MVB12A Multivesicular body subunit 12A, Homo sapiens (entries 1 to 207 of 415)

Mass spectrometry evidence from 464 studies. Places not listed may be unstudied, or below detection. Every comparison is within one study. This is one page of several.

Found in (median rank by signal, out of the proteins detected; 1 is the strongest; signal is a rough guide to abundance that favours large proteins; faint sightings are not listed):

CD34+ bone marrow cells	no. 900 of 4100 (1 study)
skin organoid epidermis	no. 1200 of 7100 (1 study)
IMR-90 cells	no. 1400 of 7500 (1 study)
SW1990 cells	no. 1400 of 7000 (1 study)
H441 cells	no. 1600 of 7700 (2 studies, 1200 to 2000)
EGI-1 cells	no. 1500 of 5800 (1 study)
OPM-2 cells	no. 2000 of 8100 (1 study)
NCI-H929 cells	no. 2100 of 8500 (1 study)
AML blasts	no. 1700 of 5800 (2 studies)
intestinal organoid monolayers (Homo sapiens with microbial community)	no. 1800 of 6300 (1 study)
iPSC-derived endothelial cells	no. 1900 of 6700 (1 study)
urine	no. 1100 of 2200 (4 studies, 550 to 1300)
coronary artery endothelial cells	no. 1600 of 4800 (2 studies, 1500 to 1700)
LP-1 cells	no. 2100 of 8100 (1 study)
semen	no. 1000 of 1800 (1 study)
iPSC-derived macrophages	no. 2100 of 7200 (2 studies, 2000 to 2300)
pancreas	no. 1900 of 5400 (2 studies, 1700 to 2100)
MelJuSo cells	no. 2100 of 6700 (1 study)
ovarian tumor	no. 2300 of 8100 (2 studies, 220 to 4400)
bronchoalveolar lavage fluid	no. 1100 of 1800 (1 study)
MEG-01 cells	no. 2300 of 7300 (2 studies, 2100 to 2500)
granulosa cells	no. 2000 of 5700 (1 study)
articular chondrocytes	no. 2300 of 7200 (1 study)
tear fluid	no. 1500 of 3000 (3 studies, 960 to 1800)
MD55A3 cells	no. 2400 of 7700 (1 study)
K029A cells	no. 2100 of 6300 (1 study)
skeletal muscle myotubes	no. 1600 of 3300 (1 study)
germinal vesicle oocytes	no. 2100 of 6000 (1 study)
mammary epithelial and breast cancer cell lines	no. 1800 of 4300 (1 study)
QBI-293 cells	no. 2300 of 7000 (1 study)
Calu-3 cells (Homo sapiens with Severe acute respiratory syndrome coronavirus 2)	no. 2400 of 7400 (3 studies, 1400 to 3800)
medulloblastoma	no. 2500 of 7700 (2 studies, 2400 to 2600)
GP2d cells	no. 2400 of 6700 (1 study)
RPE-1 cells	no. 2000 of 4600 (1 study)
glioblastoma	no. 2600 of 8300 (2 studies, 2100 to 3200)
KM12 cells	no. 2200 of 5500 (2 studies, 1900 to 2400)
Flp-In 293 cells	no. 2600 of 7700 (1 study)
medulloblastoma tumor	no. 2700 of 8300 (1 study)
colorectal tumor	no. 2700 of 8000 (2 studies, 1600 to 3800)
H1299 cells	no. 2600 of 7300 (3 studies, 1800 to 3900)
cultured breast cell line	no. 2500 of 6900 (1 study)
HFFF-TERT fibroblasts (Homo sapiens with Human betaherpesvirus 5)	no. 2700 of 7800 (1 study)
intermediate monocytes	no. 2000 of 4100 (1 study)
mobilized peripheral blood CD34+ cells	no. 2800 of 8300 (1 study)
prostate cancer cells	no. 3100 of 9600 (1 study)
TIG-3 cells	no. 2600 of 6700 (1 study)
PSN1 cells	no. 3000 of 8900 (1 study)
cholangiocytes	no. 2700 of 7500 (1 study)
dermal fibroblasts	no. 2500 of 6100 (4 studies, 1400 to 3900)
1321N1 cells	no. 3300 of 11000 (1 study)
BEAS-2B cells	no. 1700 of 2600 (1 study)
luminal progenitor cells	no. 2500 of 5800 (1 study)
endothelial colony forming cells	no. 3000 of 8300 (1 study)
Panc 10.05 cells	no. 2400 of 5500 (1 study)
NCI-H660 cells	no. 3200 of 9500 (1 study)
blastocyst	no. 2500 of 5800 (1 study)
iPSC-derived midbrain progenitor cells	no. 2700 of 6700 (1 study)
HMC3 cells	no. 3000 of 8100 (2 studies)
organotypic epidermis	no. 2700 of 6700 (1 study)
esophagus	no. 2300 of 4700 (2 studies, 880 to 3700)
tonsil	no. 2400 of 5000 (1 study)
SK-N-SH cells (Homo sapiens with Severe acute respiratory syndrome coronavirus 2)	no. 2300 of 4600 (1 study)
ARPE-19 cells	no. 3100 of 8300 (1 study)
T47D cells	no. 2600 of 5600 (1 study)
brain microvascular endothelial cells	no. 2800 of 6500 (2 studies)
cardiac microtissues	no. 1800 of 2800 (1 study)
A375 cells	no. 2700 of 6200 (9 studies, middle half 2500 to 2900)
MDA-MB-231-LM2 cells	no. 2600 of 5600 (1 study)
BeWo b30 cells	no. 2200 of 4000 (1 study)
THP-1 cells	no. 2700 of 5900 (3 studies, 2500 to 3800)
endothelial cells	no. 2300 of 4300 (1 study)
choroid plexus organoids	no. 2800 of 6300 (1 study)
HEK293 Flp-In cells	no. 3300 of 8400 (1 study)
SNU-387 cells	no. 2900 of 6300 (2 studies, 2500 to 3200)
leukemic stem/progenitor cells	no. 3200 of 7800 (1 study)
MDA-MB-231 cells	no. 2500 of 4900 (19 studies, middle half 2200 to 2900)
breast	no. 3100 of 7300 (1 study)
SK-BR-3 cells	no. 2700 of 5700 (2 studies, 2400 to 3100)
melanoma	no. 3100 of 7400 (2 studies, 1600 to 4700)
Caco-2 cells	no. 2400 of 4200 (1 study)
hTERT RPE-1 cells	no. 3200 of 7800 (2 studies, 2300 to 4200)
LGG275 astrocytoma cells	no. 2700 of 5300 (1 study)
kidney endothelial cells	no. 3400 of 8500 (1 study)
mesenchymal stem cells	no. 2600 of 5100 (2 studies, 1500 to 3700)
mature monocyte-derived dendritic cells (Homo sapiens with human herpesvirus 1)	no. 2200 of 3800 (1 study)
HFFF-TERT fibroblasts (Homo sapiens with human cytomegalovirus)	no. 2800 of 5800 (1 study)
lung endothelial cells	no. 3400 of 8500 (1 study)
induced pluripotent stem cells	no. 3300 of 7900 (5 studies, 2600 to 3800)
keratinocytes	no. 2400 of 4300 (1 study)
RCC4 cells	no. 2900 of 6300 (1 study)
carotid atherosclerotic plaque	no. 2500 of 4400 (1 study)
jejunal enteroids	no. 3000 of 6700 (1 study)
transplanted colon organoids	no. 2500 of 4700 (1 study)
cardiac organoids	no. 3000 of 6600 (1 study)
SNU-C5 cells (Homo sapiens with Escherichia coli)	no. 3600 of 9100 (1 study)
fibroblasts	no. 3100 of 6800 (3 studies, 2400 to 3900)
prostate tumor orthograft (Homo sapiens with Mus musculus)	no. 2000 of 3000 (1 study)
microglia	no. 3200 of 7200 (1 study)
iPSC-derived astrocytes	no. 3100 of 6800 (4 studies, 1300 to 3600)
SW1463 cells	no. 3500 of 8600 (1 study)
cardiac fibroblasts	no. 2400 of 3900 (1 study)
SNU-C5 cells	no. 3400 of 8000 (1 study)
liver metastasis	no. 3200 of 7000 (1 study)
skin	no. 2600 of 4500 (2 studies, 2500 to 2600)
dermal microvascular endothelial cells	no. 3100 of 6700 (2 studies, 2600 to 3600)
cardiac endothelial cells	no. 3500 of 8400 (1 study)
SK-OV-3 cells	no. 2400 of 3900 (4 studies, 1100 to 3300)
pancreatic stellate cells	no. 2500 of 4200 (1 study)
pancreatic duct-like organoids	no. 2400 of 3900 (1 study)
Jurkat cells	no. 3200 of 6800 (11 studies, middle half 1900 to 4300)
AsPC-1 cells	no. 2800 of 5300 (2 studies, 2100 to 3600)
BT-474 cells	no. 3100 of 6100 (3 studies, 2900 to 4200)
trophectoderm-like cells	no. 3700 of 8600 (1 study)
LNCaP cells	no. 3400 of 7400 (2 studies)
monocyte-derived macrophages	no. 3000 of 5800 (2 studies, 2800 to 3200)
stratum corneum	no. 2400 of 3500 (1 study)
brain endothelial cells	no. 3700 of 8500 (1 study)
fibroblasts (Homo sapiens with human cytomegalovirus)	no. 3200 of 6600 (1 study)
K562 cells	no. 3300 of 6900 (15 studies, middle half 2900 to 3800)
urothelial cells (Homo sapiens with BK polyomavirus)	no. 3500 of 7500 (1 study)
urothelial cells	no. 3500 of 7500 (1 study)
bone marrow stromal stem cells	no. 2400 of 3700 (1 study)
PC-3 cells	no. 3400 of 7200 (6 studies, 1900 to 4700)
AC16 cells (Homo sapiens with Severe acute respiratory syndrome coronavirus 2)	no. 2600 of 4400 (1 study)
exocrine pancreas	no. 3100 of 5800 (2 studies, 2800 to 3300)
MDA-MB-468 cells	no. 3200 of 6200 (4 studies, 2700 to 3700)
Hs 578T cells	no. 3000 of 5500 (1 study)
fibroblasts (Homo sapiens with Human betaherpesvirus 5)	no. 3300 of 6900 (1 study)
foreskin fibroblasts	no. 2800 of 4800 (1 study)
aortic endothelial cells	no. 3800 of 8600 (1 study)
DU145 cells	no. 3200 of 6200 (2 studies, 2600 to 3800)
U2OS cells	no. 3600 of 8000 (5 studies, 1800 to 4900)
SK-N-BE(2)-C cells	no. 2800 of 4700 (1 study)
bone marrow mesenchymal stem cells	no. 3400 of 7100 (1 study)
HEK293 cells	no. 3500 of 7200 (21 studies, middle half 3100 to 3900)
bone marrow mesenchymal stromal cells	no. 3100 of 5800 (1 study)
differentiated neural progenitor cells	no. 3200 of 5900 (1 study)
LS180 cells	no. 4300 of 11000 (1 study)
pancreatic cancer cell lines	no. 2400 of 3500 (1 study)
SCC13 cells	no. 2700 of 4400 (1 study)
iPSC-derived cardiomyocytes	no. 3800 of 8800 (2 studies, 3700 to 3900)
umbilical vein endothelial cells	no. 3300 of 6500 (1 study)
cerebral organoids	no. 3600 of 7700 (2 studies, 3300 to 3900)
1BR3-hTERT cells	no. 3500 of 7400 (1 study)
trophoblast stem cells	no. 2700 of 4400 (1 study)
OECM-1 cells	no. 3400 of 6700 (1 study)
Ewing sarcoma xenograft tumors (Homo sapiens with Mus musculus)	no. 3100 of 5600 (1 study)
HCT116 cells	no. 3400 of 6700 (15 studies, middle half 2900 to 4000)
lung adenocarcinoma cells	no. 3500 of 7100 (2 studies, 3100 to 3900)
osteosarcoma cells	no. 3500 of 7100 (1 study)
SK-MEL-28 cells	no. 4300 of 11000 (1 study)
AGS cells	no. 3000 of 5300 (3 studies, 2900 to 4900)
MRC-5 cells (Homo sapiens with Simian adenovirus Y25 with Severe acute respiratory syndrome coronavirus 2)	no. 3200 of 5900 (1 study)
HEK293T cells	no. 3400 of 6400 (17 studies, middle half 2800 to 4100)
A431 cells	no. 3300 of 6200 (2 studies, 2100 to 4500)
T cells	no. 2800 of 4400 (1 study)
LPS141 cells	no. 3400 of 6600 (1 study)
colon organoids	no. 3600 of 7500 (1 study)
MRC-5 cells	no. 3200 of 5900 (1 study)
blood outgrowth endothelial cells	no. 3900 of 8300 (1 study)
HBEC3-KT cells	no. 2900 of 4600 (1 study)
JJN-3 cells	no. 3900 of 8400 (1 study)
22Rv1 cells	no. 2900 of 4700 (2 studies, 1900 to 3900)
PANC-1 cells	no. 3800 of 7800 (3 studies, 3400 to 5900)
SK-N-BE(2) cells	no. 3400 of 6600 (2 studies, 3100 to 3800)
MM.1S cells	no. 3500 of 6800 (5 studies, 2700 to 3500)
liver endothelial cells	no. 3900 of 8400 (1 study)
MCF10A cells	no. 3500 of 6500 (4 studies, 2100 to 4100)
brain organoids (Homo sapiens with Oropouche virus)	no. 3100 of 5200 (1 study)
SK-MEL-147 cells	no. 3900 of 8000 (1 study)
HUVEC	no. 4000 of 8500 (3 studies, 1900 to 4200)
dental pulp stem cells	no. 2900 of 4400 (1 study)
DKFZ-BT40 cells	no. 3300 of 5600 (1 study)
pancreatic islets	no. 3600 of 6900 (1 study)
LM2 cells	no. 3700 of 7400 (1 study)
MDA-MB-415 cells	no. 2800 of 4000 (1 study)
SW480 cells	no. 4000 of 8200 (2 studies, 3400 to 4500)
DLD-1 cells	no. 3900 of 7800 (4 studies, 1700 to 5500)
jejunal enterocytes	no. 3400 of 6200 (1 study)
N/TERT keratinocytes	no. 3000 of 4700 (1 study)
VL-17A cells	no. 3500 of 6100 (1 study)
breast tumor	no. 3300 of 5700 (2 studies, 2300 to 4400)
SUM159PT cells	no. 3300 of 5400 (2 studies, 3000 to 3600)
osteoblasts	no. 3700 of 7100 (1 study)
HAP1 cells	no. 3700 of 7100 (7 studies, 2400 to 5000)
OVCAR-8 cells	no. 3500 of 6300 (2 studies, 2900 to 4200)
A2780 cells	no. 3800 of 7300 (1 study)
Huh7 cells	no. 4000 of 7900 (6 studies, 3100 to 5100)
HT-1080 cells	no. 4100 of 8200 (3 studies, 2200 to 4100)
MCF-7 cells	no. 3800 of 7300 (12 studies, middle half 3500 to 4500)
colorectal cancer organoids	no. 3600 of 6400 (1 study)
SH-SY5Y cells	no. 3900 of 7500 (8 studies, middle half 3000 to 4200)
thoracic aorta	no. 3700 of 6800 (1 study)
left ventricle	no. 3700 of 6700 (2 studies, 3200 to 4300)
A1847 cells	no. 3000 of 4400 (1 study)
fibroblasts (Homo sapiens with Murine respirovirus)	no. 3900 of 7300 (1 study)
MEL202 R625G-DEG cells	no. 4000 of 7900 (1 study)
MV4-11 cells	no. 3900 of 7400 (3 studies, 3000 to 4800)
colon	no. 3400 of 5600 (2 studies, 2900 to 3900)
bile duct	no. 3100 of 4600 (1 study)
synovial fibroblasts	no. 3600 of 6000 (1 study)
intestinal epithelial cell monolayers	no. 3400 of 5500 (1 study)
BE(2)-C cells	no. 4000 of 7400 (1 study)
NALM-6 cells	no. 4200 of 8100 (1 study)
AMO-1 cells	no. 3400 of 5300 (1 study)
HFFF-TERT fibroblasts	no. 3800 of 6900 (2 studies, 3200 to 4500)
blood neutrophils	no. 3300 of 5000 (1 study)